**Chaetomium thermophilum Proteasome subunit alpha type (CTHT_0013890)**

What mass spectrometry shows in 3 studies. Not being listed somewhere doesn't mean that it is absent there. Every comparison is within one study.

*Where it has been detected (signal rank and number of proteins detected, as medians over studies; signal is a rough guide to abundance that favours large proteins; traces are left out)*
- cultured cells: rank 740 of 5000 (1 study)
- mycelium: rank 860 of 3700 (1 study)

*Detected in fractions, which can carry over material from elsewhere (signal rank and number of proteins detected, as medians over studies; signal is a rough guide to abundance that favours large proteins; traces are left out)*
- cultured cells, high-molecular-weight SEC fractions: rank 180 of 3000 (1 study)